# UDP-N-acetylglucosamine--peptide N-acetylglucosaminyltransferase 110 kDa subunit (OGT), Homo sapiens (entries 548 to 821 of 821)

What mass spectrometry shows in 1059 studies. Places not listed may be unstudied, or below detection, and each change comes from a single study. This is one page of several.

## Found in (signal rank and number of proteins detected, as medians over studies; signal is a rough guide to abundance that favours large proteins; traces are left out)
- EBC-1 cells — rank 2800 of 7100 (1 study)
- colorectal tumor — rank 2700 of 6100 (3 studies, 280 to 3800)
- brain organoids (Homo sapiens with Oropouche virus) — rank 2500 of 5200 (1 study)
- OMM2.3 cells — rank 2000 of 3300 (1 study)
- ovarian carcinoma — rank 2300 of 4400 (1 study)
- transplanted colon organoids — rank 2300 of 4700 (1 study)
- skin — rank 2400 of 5100 (2 studies, 2300 to 2600)
- enteroids — rank 2700 of 6300 (1 study)
- neuroepithelial stem cells — rank 2000 of 3200 (1 study)
- brain microvascular endothelial cells — rank 2400 of 4900 (5 studies, 2000 to 2700)
- PL45 cells — rank 1700 of 2500 (1 study)
- keratinocytes — rank 2200 of 4200 (4 studies, 1500 to 2400)
- kidney — rank 2200 of 3900 (3 studies, 2000 to 2400)
- colorectal adenoma — rank 2700 of 6300 (2 studies, 2700 to 2800)
- mesenchymal stem cells — rank 2900 of 6900 (2 studies, 1700 to 4100)
- MRC-5 cells — rank 2400 of 4700 (2 studies, 2200 to 2600)
- skeletal muscle myotubes — rank 2100 of 3400 (2 studies, 1800 to 2300)
- low-grade serous ovarian carcinoma cell lines — rank 2600 of 5500 (1 study)
- KM12SM cells — rank 2900 of 6700 (1 study)
- articular chondrocytes — rank 3000 of 7200 (1 study)
- differentiated neurons — rank 2000 of 3200 (1 study)
- ABC-1 cells — rank 2000 of 3300 (1 study)
- SCC-25 cells — rank 2000 of 3300 (1 study)
- frontal lobe — rank 1900 of 3000 (1 study)
- skeletal muscle — rank 2400 of 4400 (2 studies, 2100 to 2700)
- lung adenocarcinoma cells — rank 3100 of 7100 (2 studies, 2400 to 3700)
- glioblastoma tumor — rank 2000 of 3100 (1 study)
- cholangiocytes — rank 3100 of 7500 (1 study)
- iPSC-derived midbrain dopaminergic neurons — rank 3000 of 6800 (2 studies, 2000 to 4100)
- colon — rank 2400 of 4400 (3 studies, 2300 to 2900)
- blood neutrophils — rank 2400 of 4400 (4 studies, 430 to 3100)
- myotubes — rank 2200 of 3700 (2 studies, 1400 to 3000)
- platelets — rank 2100 of 3300 (2 studies, 2100 to 2200)
- myocardium — rank 2900 of 6000 (1 study)
- HepG2 cells — rank 3000 of 6400 (18 studies, middle half 2200 to 3600)
- spleen — rank 2100 of 3200 (1 study)
- pancreas — rank 2900 of 6300 (2 studies, 2800 to 3100)
- BT40 cells — rank 2500 of 4600 (1 study)
- H460 cells — rank 2600 of 4800 (2 studies, 1900 to 3300)
- testis — rank 2800 of 5700 (1 study)
- AMO-1 cells — rank 2700 of 5300 (1 study)
- nasal mucosa — rank 2400 of 4000 (1 study)
- umbilical vein endothelial cells — rank 2900 of 5900 (3 studies, 2600 to 2900)
- microglia — rank 3200 of 7200 (1 study)
- tumor pericytes — rank 2800 of 5600 (1 study)
- macrophages — rank 2300 of 3600 (2 studies, 2200 to 2300)
- Caki-2 cells — rank 2200 of 3300 (1 study)
- RCC4 cells — rank 3000 of 6300 (1 study)
- meibomian gland carcinoma cells — rank 2300 of 3800 (1 study)
- SW1990 cells — rank 3200 of 7000 (1 study)
- skin-derived mast cells — rank 2500 of 4100 (1 study)
- adipose-derived stem cells — rank 2100 of 3100 (1 study)
- jejunal enteroids — rank 3200 of 6700 (1 study)
- myoblasts (Homo sapiens with Zika virus) — rank 2200 of 3300 (1 study)
- pancreatic islets — rank 2900 of 5800 (2 studies, 2400 to 3500)
- Huh7 xenograft tumor (Homo sapiens with Mus musculus) — rank 2600 of 4400 (1 study)
- skin organoid epidermis — rank 3300 of 7100 (1 study)
- esophagus — rank 3000 of 5900 (2 studies, 2700 to 3300)
- pancreatic cancer cell lines — rank 2300 of 3500 (1 study)
- hepatocytes — rank 2800 of 5100 (1 study)
- liver metastasis — rank 3300 of 7000 (1 study)
- coronary artery smooth muscle cells — rank 2300 of 3600 (2 studies, 2200 to 2400)
- Tig120 fibroblasts — rank 2300 of 3500 (1 study)
- pheochromocytoma cells — rank 2400 of 3600 (1 study)
- thyroid gland — rank 2500 of 4100 (2 studies, 2200 to 2800)
- neutrophils — rank 2800 of 5000 (1 study)
- sperm — rank 3300 of 6800 (2 studies, 2000 to 4500)
- OV231 cells — rank 3400 of 7200 (1 study)
- choroid plexus organoids — rank 3200 of 6300 (1 study)
- SW48 cells — rank 2300 of 3400 (1 study)
- myoblasts — rank 2300 of 3400 (1 study)
- diffuse intrinsic pontine glioma cells — rank 2600 of 4100 (1 study)
- SK-N-SH cells — rank 2300 of 3300 (1 study)
- limbal epithelial stem cells — rank 2600 of 4100 (1 study)
- dermal lymphatic endothelial cells — rank 2700 of 4600 (1 study)
- primary hepatocytes — rank 3000 of 5400 (2 studies, 2800 to 3200)
- cultured adipocytes — rank 3100 of 6000 (1 study)
- kidney organoids — rank 2500 of 3800 (2 studies, 2300 to 2700)
- HPAF-II cells — rank 2900 of 4900 (1 study)
- subcutaneous adipose tissue — rank 2600 of 3900 (1 study)
- colon mucosa — rank 2900 of 4900 (1 study)
- liver — rank 3100 of 5700 (4 studies, 1900 to 4200)
- 451Lu cells — rank 2600 of 4000 (1 study)
- endometrium — rank 2600 of 4000 (1 study)
- brainstem — rank 2700 of 4000 (1 study)
- lung microvascular endothelial cells — rank 2900 of 4600 (1 study)
- PEO1 cells — rank 3500 of 6300 (1 study)
- anterior lens capsule — rank 3200 of 5500 (1 study)
- iPSC-derived endothelial cells — rank 3600 of 6700 (1 study)
- MDA-MB-415 cells — rank 2800 of 4000 (1 study)
- stem cell-derived islets — rank 3100 of 4700 (1 study)
- exocrine pancreas — rank 3500 of 5800 (2 studies, 3400 to 3500)
- heart — rank 3000 of 4400 (1 study)
- high-grade glioma — rank 3100 of 4600 (1 study)
- colon goblet cells — rank 3900 of 6800 (1 study)
- kidney tubules — rank 3300 of 5000 (1 study)
- intestinal organoid monolayers (Homo sapiens with microbial community) — rank 3800 of 6300 (1 study)
- VL-17A cells — rank 3800 of 6100 (1 study)
- induced hepatocytes — rank 3700 of 5900 (1 study)
- thoracic aorta — rank 4100 of 6800 (1 study)
- exocrine pancreas parenchyma — rank 3800 of 5900 (1 study)
- breast — rank 4200 of 6600 (2 studies, 3400 to 4900)
- SaOS-2 cells — rank 4300 of 7000 (1 study)
- jejunal mucosa — rank 4200 of 6400 (1 study)
- jejunal enterocytes — rank 4200 of 6200 (1 study)
- metastatic pancreatic ductal adenocarcinoma tumor — rank 4500 of 7000 (1 study)

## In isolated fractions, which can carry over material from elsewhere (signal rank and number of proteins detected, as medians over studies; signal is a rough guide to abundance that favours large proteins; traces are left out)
- angular gyrus, sarkosyl-insoluble fraction — rank 100 of 7500 (1 study)
- cerebral cortex, insoluble fraction — rank 140 of 1200 (1 study)
- fetal cortex cerebroids, insoluble extracellular matrix fraction — rank 210 of 2500 (1 study)
- brain, sarkosyl-insoluble fraction — rank 240 of 2500 (1 study)
- cerebral cortex, sarkosyl-insoluble fraction — rank 270 of 1800 (1 study)
- iPSC-derived cortical neurons, insoluble fraction — rank 380 of 3200 (1 study)
- frontal cortex, sarkosyl-insoluble fraction — rank 300 of 2100 (1 study)
- cerebral cortex, synaptoneurosomes — rank 550 of 5400 (1 study)
- fibroblasts, nucleus — rank 620 of 6600 (1 study)
- fibroblasts, nucleus (Homo sapiens with Murine respirovirus) — rank 620 of 6600 (1 study)
- fibroblasts, cytosol — rank 650 of 6100 (1 study)
- fibroblasts, cytosol (Homo sapiens with Murine respirovirus) — rank 640 of 5900 (1 study)
- K562 cells, NP-40-soluble fraction — rank 660 of 5400 (1 study)
- KBM-7 cells, chromatin — rank 520 of 3200 (1 study)
- HEK293T cells, microsomes — rank 780 of 6400 (1 study)
- PC-3 cells, extracellular vesicles — rank 590 of 3600 (1 study)
- C-33 A cells, cytoplasm — rank 480 of 2300 (1 study)
- angular gyrus, Sarkosyl-soluble fraction — rank 640 of 4000 (1 study)
- myotubes, culture medium — rank 530 of 2500 (1 study)
- HD-MB03 cells, nucleus — rank 500 of 2200 (1 study)
- HEK293 cells, chromatin — rank 740 of 4500 (1 study)
- HCT116 cells, nucleus — rank 540 of 2300 (1 study)
- LNCaP cells, extracellular vesicles — rank 710 of 3800 (1 study)
- Jurkat cells, nucleus — rank 520 of 1900 (1 study)
- MDA-MB-231 cells, sheddome supernatant — rank 550 of 2100 (1 study)
- fetal cortex cerebroids, soluble ECM fraction — rank 650 of 2800 (1 study)
- HEK293F cells, nucleus — rank 900 of 5100 (1 study)
- spinal cord, synaptoneurosomes — rank 980 of 5500 (1 study)
- U2OS cells, nucleus — rank 770 of 3100 (1 study)
- IMR-90 cells, insoluble fraction — rank 1200 of 7300 (1 study)
- BLaER1 cells, chromatin — rank 1000 of 4800 (1 study)
- BEAS-2B cells, nucleus — rank 910 of 3600 (1 study)
- Huh7 cells, nucleus — rank 1000 of 4200 (1 study)
- foreskin fibroblasts, nucleus — rank 1000 of 4500 (1 study)
- PC-3 cells, membranes — rank 1100 of 4600 (1 study)
- HEK293 cells, soluble fraction — rank 1100 of 4200 (1 study)
- HEK293 cells, cytosol — rank 1000 of 3500 (1 study)
- fibroblasts, organelles — rank 1400 of 6700 (1 study)
- cerebral cortex, microvessels — rank 1400 of 6100 (1 study)
- fibroblasts, organelles (Homo sapiens with Murine respirovirus) — rank 1500 of 6700 (1 study)
- RPE1 cells, chromatin — rank 1300 of 4600 (1 study)
- foreskin fibroblasts, cytoplasm — rank 1700 of 5900 (1 study)

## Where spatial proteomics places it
- nucleus — U2OS cells, Flp-In 293 cells, THP-1 cells, CFBE41o- cells

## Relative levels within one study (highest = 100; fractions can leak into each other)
- induced pluripotent stem cells 100, embryoid bodies 92, foreskin fibroblasts 57
- PL-21 cells 100, SET-2 cells 85, KG-1a cells 77, ML-2 cells 77, down to MM1 cells 43
- KYSE-270 cells 100, COR-L24 cells 95, TT cells 91, SU.86.86 cells 47
- induced pluripotent stem cells 100, HUVEC 42, iPSC-derived endothelial cells 35
- HEK293T cells 100, SK-N-AS cells 62, CAL-33 cells 51, Jurkat cells 41
- HLE cells 100, HuH-1 cells 89, HLF cells 69, PH5CH hepatocytes 67, down to HepG2 cells 25
- SK-MEL-2 cells 100, BLM cells 81, NCI-H1975 cells 80, A431 cells 76, down to Jurkat cells 35
- Panc 10.05 cells 100, MIA PaCa-2 cells 86, PANC-1 cells 74, AsPC-1 cells 74, down to SW1990 cells 19
- HLE cells 100, HuH-1 cells 90, PH5CH-LTm cells 82, PH5CM-LTb1 cells 75, down to HepG2 cells 25
- GIN8 cells 100, GIN31 cells 68, GIN28 cells 61, astrocytes 31
- bone marrow reticulocytes 100, reticulocytes 50
- fractions of MDA-MB-231 cells: small extracellular vesicles 100, blebbisomes 56, motile vesicles 47, large extracellular vesicles 39

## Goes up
- Alzheimer's disease vs age-matched controls — angular gyrus of human brain, sarkosyl-insoluble fraction — 2.5× (n=44)
- bone marrow (immature) reticulocytes vs circulating reticulocytes — human bone marrow reticulocytes vs human circulating reticulocytes isolated from peripheral blood — 1.8× (n=4)
- TNFa-mix vs untreated — human Caco-2 cells — 1.7× (n=6)
- 24 h after BCR stimulation vs before stimulation — primary chronic lymphocytic leukemia B cells from peripheral blood of patients, cultured ex vivo — 1.6× (n=6)
- 48 h after BCR stimulation vs before stimulation — primary chronic lymphocytic leukemia B cells from peripheral blood of patients, cultured ex vivo — 1.7× (n=6)
- cortical organoids (IDMA medium) vs undifferentiated iPSCs — 10-week cortical organoids differentiated from human induced pluripotent stem cells vs human induced pluripotent stem cells (UCLiOO017-A-1 line) — 2.2× (n=3)
- cortical organoids (BrainPhys medium) vs undifferentiated iPSCs — 10-week cortical organoids differentiated from human induced pluripotent stem cells vs human induced pluripotent stem cells (UCLiOO017-A-1 line) — 1.9× (n=3)
- Plasmax vs EMEM culture medium — human CRL-1620 brain cancer cells — quantified only in Plasmax (n=3)
- orthochromatic stage vs polychromatophilic stage — FACS-sorted erythroid cells from in vitro differentiation of human CD34+ hematopoietic stem and progenitor cells — 1.6× (n=4)
- heat shock vs control — crude chromatin fraction of human HEK293 cells — 1.7× (n=3)
- heat shock followed by recovery vs control — crude chromatin fraction of human HEK293 cells — 1.6× (n=3)
- 10-fold excess cysteine vs complete medium (24 h) — human HEK293T cells — 1.8× (n=4)
- MG132 vs DMSO in complete medium — human HEK293T cells — 1.5× (n=4)
- MG132 vs DMSO in cysteine-free medium — human HEK293T cells — 2.8× (n=4)
- MLN4924 vs DMSO in cysteine-free medium — human HEK293T cells — 1.6× (n=4)
- day 7 of neuronal induction vs undifferentiated iPSCs — human iPSC-derived cells carrying doxycycline-inducible NGN2, cultured feeder-free — 1.7× (n=3)
- day 14 of neuronal induction vs undifferentiated iPSCs — human iPSC-derived cells carrying doxycycline-inducible NGN2, cultured feeder-free — 1.6× (n=3)
- Crohn's disease vs healthy control — intestinal biopsies (ileum or colon) from newly diagnosed, treatment-naive patients and healthy controls — 1.6× (n=67)
- JC polyomavirus infection (day 21) vs mock infection — small extracellular vesicles from the supernatant of human iPSC-derived astrocytes — 1.7× (n=4)
- day 10 of neuronal differentiation vs undifferentiated iPSCs — human KOLF2.1J iPSCs differentiated into neurons in culture — 1.5× (n=5)
- day 14 of neuronal differentiation vs undifferentiated iPSCs — human KOLF2.1J iPSCs differentiated into neurons in culture — 1.5× (n=5)
- day 21 of neuronal differentiation vs undifferentiated iPSCs — human KOLF2.1J iPSCs differentiated into neurons in culture — 1.5× (n=5)
- hepatocellular carcinoma tumor vs adjacent non-tumor tissue — liver tissue from patients with hepatocellular carcinoma — 2.7× (n=124)
- lymphocyte-rich hepatocellular carcinoma vs adjacent normal tissue — formalin-fixed paraffin-embedded liver tissue from patients with hepatocellular carcinoma — 2× (n=13)
- MDA-MB-231 triple-negative breast cancer cells vs non-tumorigenic MCF-10A cells — human MDA-MB-231 breast cancer cells vs human MCF-10A breast epithelial cells — 2× (n=9)
- day 10 vs day 1 of differentiation, without IGF1 — primary human myotubes differentiated in culture from skeletal muscle myoblasts in serum-free medium — 1.9× (n=4)
- TNF plus cycloheximide (24 h) vs before treatment — culture supernatant of human THP-1 cells — quantified only in 24 h (n=4)
- DON vs untreated — human U1 promonocytic cells latently infected with HIV-1 — 1.4× (n=3)
- DON plus prostratin vs untreated — human U1 promonocytic cells latently infected with HIV-1 — 1.4× (n=3)
- DON vs untreated — human U937 promonocytic cells — 1.5× (n=3)
- DON plus prostratin vs untreated — human U937 promonocytic cells — 1.5× (n=3)

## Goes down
- 22Rv1 prostate cancer cells vs benign RWPE-1 cells, both in MEM — human 22Rv1 prostate cancer cells vs human RWPE-1 benign prostate epithelial cells — 1.5× (n=3)
- gemcitabine (20 nM, 24 h) vs untreated — human A375 melanoma cells — 1.5× (n=3)
- CR-1-31-B (10 nM, 36 h) vs DMSO — human A375 melanoma cells — 2.1× (n=4)
- CR-1-31-B (10 nM, 36 h) vs DMSO — BRAF-inhibitor-resistant human A375R melanoma cells selected with PLX4032 — 2.2× (n=4)
- tubercidin vs DMSO, SARS-CoV infected — human A549-ACE2 cells — 1.7× (n=4)
- tubercidin vs DMSO, SARS-CoV-2 infected — human A549-ACE2 cells — 1.7× (n=4)
- 3D culture vs 2D adherent culture, control shGFP cells — human A673 Ewing sarcoma cells — 1.3× (n=3)
- 24 h after induction vs uninduced, both DMSO vehicle — chromatin fraction of human BLaER1 cells — 1.7× (n=3)
- adipogenic differentiation (14 days) vs undifferentiated — human bone marrow-derived mesenchymal stromal cells expanded in culture — 2.2× (n=5)
- embryoid body differentiation vs undifferentiated stem cells — embryoid bodies differentiated from human HS980 embryonic stem cells vs human HS980 embryonic stem cells — 1.3× (n=3)
- 5 µM FRB44 vs untreated — patient-derived GNS166 glioma stem cells cultured as adherent neural stem cell cultures — 1.6× (n=4)
- CB039 (24 h) vs DMSO — human HCT-116 colon cancer cells — 1.9× (n=4)
- indisulam (24 h) vs DMSO — human HCT116 cells — 1.6× (n=6)
- doxycycline induction of GFP-TDP-43 wild type vs uninduced — human HEK-293 cells with a doxycycline-inducible GFP-TDP-43 wild type transgene — 4× (n=4)
- hypoxia (1% O2, 1 week) vs normoxia (21% O2) — human HEK293 wild-type cells — 1.8× (n=3)
- day 12 of hepatogenic differentiation vs day 0 undifferentiated — human induced pluripotent stem cells undergoing hepatogenic differentiation — 2.4× (n=4)
- day 12 of HC3X differentiation vs day 0 undifferentiated — human induced pluripotent stem cells undergoing hepatogenic differentiation — 3.2× (n=4)
- day 20 of HC3X differentiation vs day 0 undifferentiated — human induced pluripotent stem cells undergoing hepatogenic differentiation — 2.6× (n=4)
- narciclasine (24 h) vs DMSO — human HMC3 microglial cells — 1.7× (n=3)
- PHD2 and GSTP1 double knockout vs control — human HT29 colorectal cancer cells — 1.8× (n=3)
- ionizing radiation-induced senescence vs proliferating cells — human hTERT RPE-1 retinal pigment epithelial cells — 1.8× (n=4)
- day 7 vs day 0 of differentiation — human imBMEP-A immortalized bone marrow erythroid progenitor cells — 3.8× (n=8)
- Inflachromene (5 days) vs untreated — proliferative early-passage human IMR90 lung fibroblasts — 1.5× (n=3)
- induced hepatocytes vs iPSCs, both control — induced hepatocytes differentiated from human iPSCs in culture vs human induced pluripotent stem cells — 2.9× (n=5)
- day 2 vs day 0 of neuronal differentiation — H9 human embryonic stem cells differentiating into induced neurons by NGN2 induction — 1.4× (n=2)
- day 4 vs day 0 of neuronal differentiation — H9 human embryonic stem cells differentiating into induced neurons by NGN2 induction — 1.6× (n=2)
- day 6 vs day 0 of neuronal differentiation — H9 human embryonic stem cells differentiating into induced neurons by NGN2 induction — 1.6× (n=2)
- day 8 vs day 0 of neuronal differentiation — H9 human embryonic stem cells differentiating into induced neurons by NGN2 induction — 1.4× (n=2)
- day 10 vs day 0 of neuronal differentiation — H9 human embryonic stem cells differentiating into induced neurons by NGN2 induction — 1.3× (n=2)
- iPSC-derived endothelial cells (day 21) vs undifferentiated iPSCs — human iPSC-derived endothelial cells vs human induced pluripotent stem cells — 2.6× (n=3)
- day 11 of differentiation vs day 0 iPSCs — human Ff-I01 iPSCs differentiated into hepatocyte-like cells in 2D culture — 1.4× (n=3)
- day 13 of differentiation vs day 0 iPSCs — human Ff-I01 iPSCs differentiated into hepatocyte-like cells in 2D culture — 1.9× (n=3)
- day 17 of differentiation vs day 0 iPSCs — human Ff-I01 iPSCs differentiated into hepatocyte-like cells in 2D culture — 2.8× (n=2)
- day 21 of differentiation vs day 0 iPSCs — human Ff-I01 iPSCs differentiated into hepatocyte-like cells in 2D culture — 1.8× (n=3)
- PMA vs untreated, in SNORD127-inactivated cells — human K562 cells with SNORD127 gene inactivated — 1.7× (n=3)
- differentiation day 1 (24 h) vs proliferating myoblasts (day -1) — immortalized human KM155C25 skeletal muscle satellite cells — 1.3× (n=3)
- tamoxifen-resistant (TAMR) vs parental, both serum-starved and unstimulated — human MCF7 breast cancer cells — 1.6× (n=3)
- palbociclib (7 days) vs DMSO, in serum-containing medium — human MDA-MB-231 breast cancer cells — 1.5× (n=2)
- palbociclib (7 days) vs DMSO — serum-free culture medium of human MDA-MB-231 breast cancer cells — 1.3× (n=3)
- E14 (1 µM, 18 h) vs DMSO — human MM.1S multiple myeloma cells — 1.9× (n=4)
- ALKAL2 with lorlatinib vs ALKAL2 alone, 24 h — human NB1 neuroblastoma cells — 1.5× (n=2)
- TGF-beta (24 h) vs unstimulated — human NCI-H1975 lung carcinoma cells — 1.5× (n=3)
- BCL2 inhibitor (72 h) vs DMSO — human high-grade serous ovarian cancer cells — 1.6× (n=3)
- 500 nM brequinar (7 days) vs DMSO — human PaTu-8902 pancreatic cancer cells — 1.7× (n=3)
- 5 uM brequinar (7 days) vs DMSO — human PaTu-8902 pancreatic cancer cells — 2× (n=3)
- 5 uM brequinar (24 h) vs DMSO — human PaTu-8988T pancreatic cancer cells — 1.8× (n=3)
- day 3 vs day 0 of neuronal induction, 2D culture — human ReNcell neural stem cells differentiated into neurons — 1.4× (n=2)
- day 8 vs day 0 of neuronal induction, 2D culture — human ReNcell neural stem cells differentiated into neurons — 1.3× (n=2)
- day 18 vs day 0 of neuronal induction, 2D culture — human ReNcell neural stem cells differentiated into neurons — 1.3× (n=2)
- day 3 vs day 0 of neuronal induction, 3D culture — human ReNcell neural stem cells differentiated into neurons — 1.4× (n=2)
- differentiation for 10 days vs undifferentiated, wild type — human SH-SY5Y neuroblastoma cells — 1.5× (n=3)
- 10-fold excess cysteine vs complete medium (24 h) — human SKBR3 cells — 1.6× (n=3)
- FB23-2 (8 µM, 24 h) vs DMSO — patient-derived SU-DIPGXIII diffuse midline glioma cells — 2× (n=3)
- OGT knockdown vs scramble siRNA, both with oxaliplatin — human SW620 colorectal cancer cells — quantified only in siScramble + OXA (n=3)
- oxaliplatin vs untreated, both with OGT knockdown — human SW620 colorectal cancer cells — quantified only in siOGT (n=3)
- SW620 vs SW480 cells — human SW620 colorectal adenocarcinoma cells vs human SW480 colorectal adenocarcinoma cells — 1.5× (n=3)
- temozolomide for 6 days vs untreated — human U251 glioblastoma cells under continuous temozolomide treatment — 1.7× (n=5)
- 1 mM glyoxal (48 h) vs untreated — primary human umbilical vein endothelial cells (HUVEC) — 1.7× (n=4)
- MS chronic inactive lesion vs control white matter — laser-microdissected formalin-fixed post-mortem human brain tissue — 3.4× (n=3)
- aging vs control — human WI-38 fibroblast cells — 2×

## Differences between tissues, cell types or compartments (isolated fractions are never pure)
- density fraction 4 (endo-lysosomal-enriched EVs) vs fraction 1 (plasma membrane-enriched EVs) — extracellular vesicles isolated by density gradient from postmortem brain tissue of individuals with Alzheimer's disease — 6.4× higher (n=8)
- nucleus vs cytoplasm in mock-infected cells — Homo sapiens cultured cells — 2.1× higher (n=4)
- fibroblasts vs iPSCs — Homo sapiens — 1.8× lower (n=3)
- foreskin fibroblasts vs H9 embryonic stem cells — Homo sapiens — 1.3× lower (n=3)
- foreskin fibroblasts vs HS980 embryonic stem cells — Homo sapiens — 1.4× lower (n=3)
- nuclear vs cytoplasmic fraction, mock-infected — Homo sapiens foreskin fibroblasts — 2.2× higher (n=3)
- tumor cell regions vs cancer-associated fibroblast regions — Homo sapiens — quantified only in CAFs (n=3)
- nuclear fraction vs cytoplasmic fraction — Homo sapiens HEK293F cells — 4.5× higher (n=4)
- microsomes vs cell lysate — human HEK293T cells expressing cleavable epitope-tagged SEC61b — 1.3× lower (n=3)
- HepG2 cells vs PH5CH hepatocytes — Homo sapiens — 2.7× lower (n=3)
- Huh-7 Lunet hepatoma cells vs HEK293 cells — Homo sapiens — 2.9× lower (n=4)
- HUVECs vs iPSCs — Homo sapiens — 2.3× lower (n=3)
- MoVes vs small EVs — extracellular vesicles from human MDA-MB-231 breast cancer cells — 2× lower (n=3)
- white matter vs cortex in control brain — laser-microdissected formalin-fixed post-mortem human brain tissue — 4.6× lower (n=3)

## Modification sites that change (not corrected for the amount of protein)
- K168 acetylation (O15294): HDAC3 knockout with catalytically inactive HDAC3 vs wild type — human HAP1 cells — 1.6× higher (n=3)
- K306 acetylation (O15294): MS-275 (3 µM, 24 h) vs untreated — human HAP1 cells — 1.5× lower (n=3)
- K717 ubiquitination (GlyGly-lysine) (O15294): TRAF7 knockdown vs GFP shRNA control — human meningeal cells derived from primary cells, cultured in vitro — 2.7× higher (n=3)
- K742 ubiquitination (GlyGly-Lys) (O15294): SARS-CoV-2 infection (24 h) vs mock — human A549-ACE2 cells — 2.8× lower (n=4)
- S1045 phosphorylation (O15294): MRTX1257 (24 h) vs DMSO — human MIA PaCa-2 pancreatic cancer cells — 1.7× higher (n=4)
- S20 phosphorylation (O15294): 10% serum (10 min) vs untreated — human cardiac myocytes (HCM) in culture — 1.8× lower (n=4)
- S20 phosphorylation (O15294): 10% serum (10 min) vs untreated — human ML-1 cells — 1.5× higher (n=4)
- S20 phosphorylation (O15294): TNF (15 min) vs untreated — human U937 cells (control clones) — 3.8× higher (n=7)